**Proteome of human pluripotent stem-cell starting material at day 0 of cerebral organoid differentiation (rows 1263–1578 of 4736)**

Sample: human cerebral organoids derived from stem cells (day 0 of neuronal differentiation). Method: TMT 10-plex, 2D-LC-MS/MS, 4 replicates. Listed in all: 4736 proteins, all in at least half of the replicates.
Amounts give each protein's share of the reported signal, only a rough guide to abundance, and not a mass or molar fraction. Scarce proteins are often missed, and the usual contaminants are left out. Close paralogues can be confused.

| gene name | name | share (ppm) | seen in |
| --- | --- | --- | --- |
| IK | Protein Red | 130 | 4/4 |
| RBM17 | Splicing factor 45 | 130 | 4/4 |
| ARL2 | ADP-ribosylation factor-like protein 2 | 130 | 4/4 |
| AASDHPPT | L-aminoadipate-semialdehyde dehydrogenase-phosphopantetheinyl transferase | 130 | 4/4 |
| UBA6 | Ubiquitin-like modifier-activating enzyme 6 | 130 | 4/4 |
| SUCLG1 | Succinate--CoA ligase [ADP/GDP-forming] subunit alpha, mitochondrial | 130 | 4/4 |
| SPART | Spartin | 130 | 4/4 |
| SMC4 | Structural maintenance of chromosomes protein 4 | 130 | 4/4 |
| MRPL3 | Large ribosomal subunit protein uL3m | 130 | 4/4 |
| MRPL13 | Large ribosomal subunit protein uL13m | 130 | 4/4 |
| EIF2B1 | Translation initiation factor eIF2B subunit alpha | 130 | 4/4 |
| PSMB2 | Proteasome subunit beta type-2 | 130 | 4/4 |
| ALDOC | Fructose-bisphosphate aldolase C | 130 | 4/4 |
| GNB2 | Guanine nucleotide-binding protein G(I)/G(S)/G(T) subunit beta-2 | 130 | 4/4 |
| SF3B6 | Splicing factor 3B subunit 6 | 130 | 4/4 |
| TJP2 | Tight junction protein 2 | 130 | 4/4 |
| LAS1L | Ribosomal biogenesis protein LAS1L | 130 | 4/4 |
| DOCK7 | Dedicator of cytokinesis protein 7 | 130 | 4/4 |
| TM9SF4 | Transmembrane 9 superfamily member 4 | 130 | 4/4 |
| YLPM1 | YLP motif-containing protein 1 | 130 | 4/4 |
| EIF3H | Eukaryotic translation initiation factor 3 subunit H | 130 | 4/4 |
| MTA2 | Metastasis-associated protein MTA2 | 130 | 4/4 |
| UBE2M | NEDD8-conjugating enzyme Ubc12 | 130 | 4/4 |
| PLCH1 | 1-phosphatidylinositol 4,5-bisphosphate phosphodiesterase eta-1 | 130 | 4/4 |
| RBM15 | RNA-binding protein 15 | 130 | 4/4 |
| CDK5RAP3 | CDK5 regulatory subunit-associated protein 3 | 130 | 4/4 |
| PRPSAP2 | Phosphoribosyl pyrophosphate synthase-associated protein 2 | 130 | 4/4 |
| FARSA | Phenylalanine--tRNA ligase alpha subunit | 130 | 4/4 |
| SUCLG2 | Succinate--CoA ligase [GDP-forming] subunit beta, mitochondrial | 130 | 4/4 |
| SON | Protein SON | 120 | 4/4 |
| DIAPH1 | Protein diaphanous homolog 1 | 120 | 4/4 |
| ACOT13 | Acyl-coenzyme A thioesterase 13 | 120 | 4/4 |
| ERAP1 | Endoplasmic reticulum aminopeptidase 1 | 120 | 4/4 |
| MAP2K6 | Dual specificity mitogen-activated protein kinase kinase 6 | 120 | 4/4 |
| WDR3 | WD repeat-containing protein 3 | 120 | 4/4 |
| NTPCR | Cancer-related nucleoside-triphosphatase | 120 | 4/4 |
| CALB2 | Calretinin | 120 | 4/4 |
| VPS4B | Vacuolar protein sorting-associated protein 4B | 120 | 4/4 |
| SNX3 | Sorting nexin-3 | 120 | 4/4 |
| ACOT9 | Acyl-coenzyme A thioesterase 9, mitochondrial | 120 | 4/4 |
| ERGIC1 | Endoplasmic reticulum-Golgi intermediate compartment protein 1 | 120 | 4/4 |
| AGO1 | Protein argonaute-1 | 120 | 4/4 |
| PRCP | Lysosomal Pro-X carboxypeptidase | 120 | 4/4 |
| GSTM3 | Glutathione S-transferase Mu 3 | 120 | 4/4 |
| DDX27 | Probable ATP-dependent RNA helicase DDX27 | 120 | 4/4 |
| TMSB10 | Thymosin beta-10 | 120 | 4/4 |
| ATP1A2 | Sodium/potassium-transporting ATPase subunit alpha-2 | 120 | 4/4 |
| PFAS | Phosphoribosylformylglycinamidine synthase | 120 | 4/4 |
| DUT | Deoxyuridine 5'-triphosphate nucleotidohydrolase, mitochondrial | 120 | 4/4 |
| SNX1 | Sorting nexin-1 | 120 | 4/4 |
| PUM3 | Pumilio homolog 3 | 120 | 4/4 |
| VCAN | Versican core protein | 120 | 4/4 |
| SEC22B | Vesicle-trafficking protein SEC22b | 120 | 4/4 |
| ALG1 | Chitobiosyldiphosphodolichol beta-mannosyltransferase | 120 | 4/4 |
| MSI2 | RNA-binding protein Musashi homolog 2 | 120 | 4/4 |
| LARS2 | Leucine--tRNA ligase, mitochondrial | 120 | 4/4 |
| ZMPSTE24 | CAAX prenyl protease 1 homolog | 120 | 4/4 |
| UTP4 | U3 small nucleolar RNA-associated protein 4 homolog | 120 | 4/4 |
| WARS1 | Tryptophan--tRNA ligase, cytoplasmic | 120 | 4/4 |
| TRMU | Mitochondrial tRNA-specific 2-thiouridylase 1 | 120 | 4/4 |
| SUPT6H | Transcription elongation factor SPT6 | 120 | 4/4 |
| CACNA2D2 | Voltage-dependent calcium channel subunit alpha-2/delta-2 | 120 | 4/4 |
| RAD23B | UV excision repair protein RAD23 homolog B | 120 | 4/4 |
| MAP1LC3B/MAP1LC3B2 | Microtubule-associated protein 1 light chain 3 beta | 120 | 4/4 |
| SPCS1 | Signal peptidase complex subunit 1 | 120 | 4/4 |
| CTNNBL1 | Beta-catenin-like protein 1 | 120 | 4/4 |
| RPA3 | Replication protein A 14 kDa subunit | 120 | 4/4 |
| SLTM | SAFB-like transcription modulator | 120 | 4/4 |
| LUC7L2 | Putative RNA-binding protein Luc7-like 2 | 120 | 4/4 |
| ATP6V0D1 | V-type proton ATPase subunit d 1 | 120 | 4/4 |
| P3H1 | Prolyl 3-hydroxylase 1 | 120 | 4/4 |
| SRM | Spermidine synthase | 120 | 4/4 |
| PCMT1 | Protein-L-isoaspartate(D-aspartate) O-methyltransferase | 120 | 4/4 |
| ABI2 | Abl interactor 2 | 120 | 4/4 |
| GOT1 | Aspartate aminotransferase, cytoplasmic | 120 | 4/4 |
| BRK1 | Protein BRICK1 | 120 | 4/4 |
| PDPR | Pyruvate dehydrogenase phosphatase regulatory subunit, mitochondrial | 120 | 4/4 |
| MRPL19 | Large ribosomal subunit protein bL19m | 120 | 4/4 |
| TBL3 | Transducin beta-like protein 3 | 120 | 4/4 |
| EIF2A | Eukaryotic translation initiation factor 2A | 120 | 4/4 |
| RPS29 | Small ribosomal subunit protein uS14 | 120 | 4/4 |
| SNX6 | Sorting nexin-6 | 120 | 4/4 |
| SEC13 | Protein SEC13 homolog | 120 | 4/4 |
| PLOD1 | Procollagen-lysine,2-oxoglutarate 5-dioxygenase 1 | 120 | 4/4 |
| RPL37A | Large ribosomal subunit protein eL43 | 120 | 4/4 |
| DCAKD | Dephospho-CoA kinase domain-containing protein | 120 | 4/4 |
| GTF3C1 | General transcription factor 3C polypeptide 1 | 120 | 4/4 |
| OXSR1 | Serine/threonine-protein kinase OSR1 | 120 | 4/4 |
| GNG2 | Guanine nucleotide-binding protein G(I)/G(S)/G(O) subunit gamma-2 | 120 | 4/4 |
| RRP9 | U3 small nucleolar RNA-interacting protein 2 | 120 | 4/4 |
| PAPSS1 | Bifunctional 3'-phosphoadenosine 5'-phosphosulfate synthase 1 | 120 | 4/4 |
| CLIC4 | Chloride intracellular channel protein 4 | 120 | 4/4 |
| YBX1 | Y-box-binding protein 1 | 120 | 4/4 |
| CLPTM1 | Putative lipid scramblase CLPTM1 | 120 | 4/4 |
| PHPT1 | 14 kDa phosphohistidine phosphatase | 120 | 4/4 |
| NEFL | Neurofilament light polypeptide | 120 | 4/4 |
| DNMT1 | DNA (cytosine-5)-methyltransferase 1 | 110 | 4/4 |
| PC | Pyruvate carboxylase, mitochondrial | 110 | 4/4 |
| CAB39 | Calcium-binding protein 39 | 110 | 4/4 |
| HMGA1 | High mobility group protein HMG-I/HMG-Y | 110 | 4/4 |
| SRGAP3 | SLIT-ROBO Rho GTPase-activating protein 3 | 110 | 4/4 |
| FHL1 | Four and a half LIM domains protein 1 | 110 | 4/4 |
| SUN2 | SUN domain-containing protein 2 | 110 | 4/4 |
| IDH3A | Isocitrate dehydrogenase [NAD] subunit alpha, mitochondrial | 110 | 4/4 |
| GNPDA1 | Glucosamine-6-phosphate deaminase 1 | 110 | 4/4 |
| ECI1 | Enoyl-CoA delta isomerase 1, mitochondrial | 110 | 4/4 |
| ACO1 | Cytoplasmic aconitate hydratase | 110 | 4/4 |
| RAD50 | DNA repair protein RAD50 | 110 | 4/4 |
| SRP54 | Signal recognition particle subunit SRP54 | 110 | 4/4 |
| PITPNA | Phosphatidylinositol transfer protein alpha isoform | 110 | 4/4 |
| DDX47 | Probable ATP-dependent RNA helicase DDX47 | 110 | 4/4 |
| NDUFS6 | NADH dehydrogenase [ubiquinone] iron-sulfur protein 6, mitochondrial | 110 | 4/4 |
| GLB1 | Beta-galactosidase | 110 | 4/4 |
| ANP32B | Acidic leucine-rich nuclear phosphoprotein 32 family member B | 110 | 4/4 |
| ARID1A | AT-rich interactive domain-containing protein 1A | 110 | 4/4 |
| RRBP1 | Ribosome-binding protein 1 | 110 | 4/4 |
| TIMM13 | Mitochondrial import inner membrane translocase subunit Tim13 | 110 | 4/4 |
| ARHGAP1 | Rho GTPase-activating protein 1 | 110 | 4/4 |
| EMC7 | Endoplasmic reticulum membrane protein complex subunit 7 | 110 | 4/4 |
| RPL29 | Large ribosomal subunit protein eL29 | 110 | 4/4 |
| CELF1 | CUGBP Elav-like family member 1 | 110 | 4/4 |
| SKP1 | S-phase kinase-associated protein 1 | 110 | 4/4 |
| WDR82 | WD repeat-containing protein 82 | 110 | 4/4 |
| DYNLL2 | Dynein light chain 2, cytoplasmic | 110 | 4/4 |
| PSMD14 | 26S proteasome non-ATPase regulatory subunit 14 | 110 | 4/4 |
| PWP2 | Periodic tryptophan protein 2 homolog | 110 | 4/4 |
| ATAD3B | ATPase family AAA domain-containing protein 3B | 110 | 4/4 |
| PGM2L1 | Glucose 1,6-bisphosphate synthase | 110 | 4/4 |
| PTGES2 | Prostaglandin E synthase 2 | 110 | 4/4 |
| NHERF1 | Na(+)/H(+) exchange regulatory cofactor NHE-RF1 | 110 | 4/4 |
| GRHPR | Glyoxylate reductase/hydroxypyruvate reductase | 110 | 4/4 |
| SH3GLB1 | Endophilin-B1 | 110 | 4/4 |
| PDIA5 | Protein disulfide-isomerase A5 | 110 | 4/4 |
| SRPRB | Signal recognition particle receptor subunit beta | 110 | 4/4 |
| ATP5IF1 | ATPase inhibitor, mitochondrial | 110 | 4/4 |
| UBE2O | (E3-independent) E2 ubiquitin-conjugating enzyme | 110 | 4/4 |
| ECPAS | Proteasome adapter and scaffold protein ECM29 | 110 | 4/4 |
| BZW2 | eIF5-mimic protein 1 | 110 | 4/4 |
| PMVK | Phosphomevalonate kinase | 110 | 4/4 |
| FAM162A | Protein FAM162A | 110 | 4/4 |
| FKBP8 | Peptidyl-prolyl cis-trans isomerase FKBP8 | 110 | 4/4 |
| NDUFB10 | NADH dehydrogenase [ubiquinone] 1 beta subcomplex subunit 10 | 110 | 4/4 |
| DPPA4 | Developmental pluripotency-associated protein 4 | 110 | 4/4 |
| POLDIP2 | Polymerase delta-interacting protein 2 | 110 | 4/4 |
| GSTM2 | Glutathione S-transferase Mu 2 | 110 | 4/4 |
| DPP3 | Dipeptidyl peptidase 3 | 110 | 4/4 |
| NUP54 | Nucleoporin p54 | 110 | 4/4 |
| MMUT | Methylmalonyl-CoA mutase, mitochondrial | 110 | 4/4 |
| SYAP1 | Synapse-associated protein 1 | 110 | 4/4 |
| ARL6IP5 | PRA1 family protein 3 | 110 | 4/4 |
| CMPK1 | UMP-CMP kinase | 110 | 4/4 |
| CYP51A1 | Lanosterol 14-alpha demethylase | 110 | 4/4 |
| ACAT2 | Acetyl-CoA acetyltransferase, cytosolic | 110 | 4/4 |
| GNS | N-acetylglucosamine-6-sulfatase | 110 | 4/4 |
| PES1 | Pescadillo homolog | 110 | 4/4 |
| XRCC1 | DNA repair protein XRCC1 | 110 | 4/4 |
| RBM28 | RNA-binding protein 28 | 110 | 4/4 |
| EML4 | Echinoderm microtubule-associated protein-like 4 | 110 | 4/4 |
| LARP1 | La-related protein 1 | 110 | 4/4 |
| TBCB | Tubulin-folding cofactor B | 110 | 4/4 |
| HPRT1 | Hypoxanthine-guanine phosphoribosyltransferase | 110 | 4/4 |
| NUDCD1 | NudC domain-containing protein 1 | 110 | 4/4 |
| SH3BGRL | Adapter SH3BGRL | 110 | 4/4 |
| PUM1 | Pumilio homolog 1 | 110 | 4/4 |
| BOLA2 | BolA-like protein 2 | 110 | 4/4 |
| RRP1B | Ribosomal RNA processing protein 1 homolog B | 110 | 4/4 |
| MTX2 | Metaxin-2 | 110 | 4/4 |
| PFDN4 | Prefoldin subunit 4 | 110 | 4/4 |
| MRE11 | Double-strand break repair protein MRE11 | 110 | 4/4 |
| PHIP | PH-interacting protein | 110 | 4/4 |
| RRP12 | RRP12-like protein | 110 | 4/4 |
| CORO7 | Coronin-7 | 110 | 4/4 |
| ZNF462 | Zinc finger protein 462 | 110 | 4/4 |
| NDUFS5 | NADH dehydrogenase [ubiquinone] iron-sulfur protein 5 | 110 | 4/4 |
| MPST | 3-mercaptopyruvate sulfurtransferase | 100 | 4/4 |
| EDIL3 | EGF-like repeat and discoidin I-like domain-containing protein 3 | 100 | 4/4 |
| NDUFA13 | NADH dehydrogenase [ubiquinone] 1 alpha subcomplex subunit 13 | 100 | 4/4 |
| PTPRF | Receptor-type tyrosine-protein phosphatase F | 100 | 4/4 |
| EXOSC1 | Exosome complex component CSL4 | 100 | 4/4 |
| MRPS17 | Small ribosomal subunit protein uS17m | 100 | 4/4 |
| HEXA | Beta-hexosaminidase subunit alpha | 100 | 4/4 |
| TPP1 | Tripeptidyl-peptidase 1 | 100 | 4/4 |
| RAB9A | Ras-related protein Rab-9A | 100 | 4/4 |
| RTN3 | Reticulon-3 | 100 | 4/4 |
| TMOD3 | Tropomodulin-3 | 100 | 4/4 |
| PITRM1 | Presequence protease, mitochondrial | 100 | 4/4 |
| PGAP1 | GPI inositol-deacylase | 100 | 4/4 |
| MRPL38 | Large ribosomal subunit protein mL38 | 100 | 4/4 |
| SIN3A | Paired amphipathic helix protein Sin3a | 100 | 4/4 |
| SEC62 | Translocation protein SEC62 | 100 | 4/4 |
| UBE2D2/UBE2D3 | Ubiquitin-conjugating enzyme E2 D2 | 100 | 4/4 |
| NUTF2 | Nuclear transport factor 2 | 100 | 4/4 |
| RPRD1A | Regulation of nuclear pre-mRNA domain-containing protein 1A | 100 | 4/4 |
| THOC2 | THO complex subunit 2 | 100 | 4/4 |
| BCAT1 | Branched-chain-amino-acid aminotransferase, cytosolic | 100 | 4/4 |
| OGT | UDP-N-acetylglucosamine--peptide N-acetylglucosaminyltransferase 110 kDa subunit | 100 | 4/4 |
| RNPEP | Aminopeptidase B | 100 | 4/4 |
| POLR2L | DNA-directed RNA polymerases I, II, and III subunit RPABC5 | 100 | 4/4 |
| MECP2 | Methyl-CpG-binding protein 2 | 100 | 4/4 |
| WDR18 | WD repeat-containing protein 18 | 100 | 4/4 |
| MRPS9 | Small ribosomal subunit protein uS9m | 100 | 4/4 |
| COASY | Bifunctional coenzyme A synthase | 100 | 4/4 |
| BAG6 | Large proline-rich protein BAG6 | 100 | 4/4 |
| RPS15 | Small ribosomal subunit protein uS19 | 100 | 4/4 |
| SRCAP | Helicase SRCAP | 100 | 4/4 |
| CPSF6 | Cleavage and polyadenylation specificity factor subunit 6 | 100 | 4/4 |
| OSBP | Oxysterol-binding protein 1 | 100 | 4/4 |
| PTPN11 | Tyrosine-protein phosphatase non-receptor type 11 | 100 | 4/4 |
| SALL2 | Sal-like protein 2 | 100 | 4/4 |
| ACADSB | Short/branched chain specific acyl-CoA dehydrogenase, mitochondrial | 100 | 4/4 |
| MRPL44 | Large ribosomal subunit protein mL44 | 100 | 4/4 |
| GRWD1 | Glutamate-rich WD repeat-containing protein 1 | 100 | 4/4 |
| PPM1G | Protein phosphatase 1G | 100 | 4/4 |
| TPT1 | Translationally-controlled tumor protein | 100 | 4/4 |
| NDRG3 | Protein NDRG3 | 100 | 4/4 |
| BRD2 | Bromodomain-containing protein 2 | 100 | 4/4 |
| XPNPEP1 | Xaa-Pro aminopeptidase 1 | 100 | 4/4 |
| NCLN | BOS complex subunit NCLN | 100 | 4/4 |
| SARNP | SAP domain-containing ribonucleoprotein | 100 | 4/4 |
| PRKACA | cAMP-dependent protein kinase catalytic subunit alpha | 100 | 4/4 |
| COPS5 | COP9 signalosome complex subunit 5 | 100 | 4/4 |
| CUL4B | Cullin-4B | 100 | 4/4 |
| STAT1 | Signal transducer and activator of transcription 1-alpha/beta | 100 | 4/4 |
| UFC1 | Ubiquitin-fold modifier-conjugating enzyme 1 | 100 | 4/4 |
| ENAH | Protein enabled homolog | 99 | 4/4 |
| PANK4 | 4'-phosphopantetheine phosphatase | 99 | 4/4 |
| EEF1A2 | Elongation factor 1-alpha 2 | 99 | 4/4 |
| SLC1A5 | Neutral amino acid transporter B(0) | 98 | 4/4 |
| RPS10/RPS10P5 | Small ribosomal subunit protein eS10 | 98 | 4/4 |
| AHCYL2 | Adenosylhomocysteinase 3 | 98 | 4/4 |
| SUGT1 | Protein SGT1 homolog | 98 | 4/4 |
| NDUFV2 | NADH dehydrogenase [ubiquinone] flavoprotein 2, mitochondrial | 98 | 4/4 |
| HSPA13 | Heat shock 70 kDa protein 13 | 98 | 4/4 |
| KIFBP | KIF-binding protein | 98 | 4/4 |
| NAXE | NAD(P)H-hydrate epimerase | 97 | 4/4 |
| SH3GL1 | Endophilin-A2 | 97 | 4/4 |
| MRPS7 | Small ribosomal subunit protein uS7m | 97 | 4/4 |
| NDUFS8 | NADH dehydrogenase [ubiquinone] iron-sulfur protein 8, mitochondrial | 97 | 4/4 |
| RBM26 | RNA-binding protein 26 | 97 | 4/4 |
| EIF6 | Eukaryotic translation initiation factor 6 | 97 | 4/4 |
| UBE2K | Ubiquitin-conjugating enzyme E2 K | 97 | 4/4 |
| XPO7 | Exportin-7 | 97 | 4/4 |
| DCTN4 | Dynactin subunit 4 | 97 | 4/4 |
| NIPSNAP2 | Protein NipSnap homolog 2 | 96 | 4/4 |
| BDH2 | Dehydrogenase/reductase SDR family member 6 | 96 | 4/4 |
| MAT2B | Methionine adenosyltransferase 2 subunit beta | 96 | 4/4 |
| ASMTL | Probable bifunctional dTTP/UTP pyrophosphatase/methyltransferase protein | 96 | 4/4 |
| EPB41 | Protein 4.1 | 96 | 4/4 |
| AHSA1 | Activator of 90 kDa heat shock protein ATPase homolog 1 | 96 | 4/4 |
| NCOA5 | Nuclear receptor coactivator 5 | 96 | 4/4 |
| RPRD1B | Regulation of nuclear pre-mRNA domain-containing protein 1B | 96 | 4/4 |
| NOL6 | Nucleolar protein 6 | 96 | 4/4 |
| CZIB | CXXC motif containing zinc binding protein | 95 | 4/4 |
| ADD2 | Beta-adducin | 95 | 4/4 |
| NUDT16L1 | Tudor-interacting repair regulator protein | 95 | 4/4 |
| DAD1 | Dolichyl-diphosphooligosaccharide--protein glycosyltransferase subunit DAD1 | 95 | 4/4 |
| AKAP12 | A-kinase anchor protein 12 | 95 | 4/4 |
| MRPS33 | Small ribosomal subunit protein mS33 | 95 | 4/4 |
| TBL2 | Transducin beta-like protein 2 | 95 | 4/4 |
| GRB2 | Growth factor receptor-bound protein 2 | 95 | 4/4 |
| LUC7L3 | Luc7-like protein 3 | 95 | 4/4 |
| CROCC | Rootletin | 95 | 4/4 |
| PPP2R5E | Serine/threonine-protein phosphatase 2A 56 kDa regulatory subunit epsilon isoform | 95 | 4/4 |
| RFC4 | Replication factor C subunit 4 | 95 | 4/4 |
| EIF3J | Eukaryotic translation initiation factor 3 subunit J | 94 | 4/4 |
| ATP13A1 | Endoplasmic reticulum transmembrane helix translocase | 94 | 4/4 |
| GEMIN5 | Gem-associated protein 5 | 94 | 4/4 |
| AP3M1 | AP-3 complex subunit mu-1 | 94 | 4/4 |
| HSPA14 | Heat shock 70 kDa protein 14 | 94 | 3/4 |
| BCCIP | BRCA2 and CDKN1A-interacting protein | 94 | 4/4 |
| EXOC4 | Exocyst complex component 4 | 94 | 4/4 |
| MOB1B/MOB1A | MOB kinase activator 1B | 94 | 4/4 |
| FNBP1L | Formin-binding protein 1-like | 94 | 4/4 |
| RBPMS2 | RNA-binding protein with multiple splicing 2 | 94 | 4/4 |
| NPC2 | NPC intracellular cholesterol transporter 2 | 94 | 4/4 |
| TMEM97 | Sigma intracellular receptor 2 | 93 | 4/4 |
| TIAL1 | Nucleolysin TIAR | 93 | 4/4 |
| SCAF8 | SR-related and CTD-associated factor 8 | 93 | 4/4 |
| APOO | MICOS complex subunit MIC26 | 93 | 4/4 |
| TTYH1 | Protein tweety homolog 1 | 93 | 4/4 |
| SYN1 | Synapsin-1 | 93 | 4/4 |
| EEF1E1 | Eukaryotic translation elongation factor 1 epsilon-1 | 92 | 4/4 |
| SMARCA1 | SWI/SNF-related matrix-associated actin-dependent regulator of chromatin subfamily A member 1 | 92 | 4/4 |
| GPC1 | Glypican-1 | 92 | 4/4 |
| NUP214 | Nuclear pore complex protein Nup214 | 92 | 4/4 |
| CNPY2 | Protein canopy homolog 2 | 92 | 4/4 |
| BLVRA | Biliverdin reductase A | 92 | 4/4 |
| PPIH | Peptidyl-prolyl cis-trans isomerase H | 92 | 4/4 |
| SEH1L | Nucleoporin SEH1 | 91 | 4/4 |
| KIF21A | Kinesin-like protein KIF21A | 91 | 4/4 |
| RCOR2 | REST corepressor 2 | 91 | 4/4 |
| FTO | Alpha-ketoglutarate-dependent dioxygenase FTO | 91 | 4/4 |
| PRPF38A | Pre-mRNA-splicing factor 38A | 91 | 4/4 |
| CUL2 | Cullin-2 | 91 | 4/4 |
| CLIP2 | CAP-Gly domain-containing linker protein 2 | 91 | 4/4 |
| PSMD5 | 26S proteasome non-ATPase regulatory subunit 5 | 91 | 4/4 |
| GNA11 | Guanine nucleotide-binding protein subunit alpha-11 | 90 | 4/4 |
| AKR7A2 | Aflatoxin B1 aldehyde reductase member 2 | 90 | 4/4 |
| GSK3B | Glycogen synthase kinase-3 beta | 90 | 4/4 |
| EDF1 | Endothelial differentiation-related factor 1 | 90 | 4/4 |
| PRKACB | cAMP-dependent protein kinase catalytic subunit beta | 90 | 4/4 |
| VAPB | Vesicle-associated membrane protein-associated protein B/C | 90 | 4/4 |
| OARD1 | ADP-ribose glycohydrolase OARD1 | 90 | 4/4 |
| SMARCD1 | SWI/SNF-related matrix-associated actin-dependent regulator of chromatin subfamily D member 1 | 90 | 4/4 |
| TSG101 | Tumor susceptibility gene 101 protein | 90 | 4/4 |
| HELLS | Lymphoid-specific helicase | 89 | 4/4 |
| TBC1D15 | TBC1 domain family member 15 | 89 | 4/4 |
| DDT/DDTL | D-dopachrome decarboxylase | 89 | 4/4 |
| CAPN2 | Calpain-2 catalytic subunit | 89 | 4/4 |
| CNN3 | Calponin-3 | 89 | 4/4 |
| PTGR1 | Prostaglandin reductase 1 | 89 | 4/4 |
| NXF1 | Nuclear RNA export factor 1 | 89 | 4/4 |
| WDR5 | WD repeat-containing protein 5 | 88 | 4/4 |
| SYMPK | Symplekin | 88 | 4/4 |
| NUP188 | Nucleoporin NUP188 | 88 | 4/4 |
| PNP | Purine nucleoside phosphorylase | 88 | 4/4 |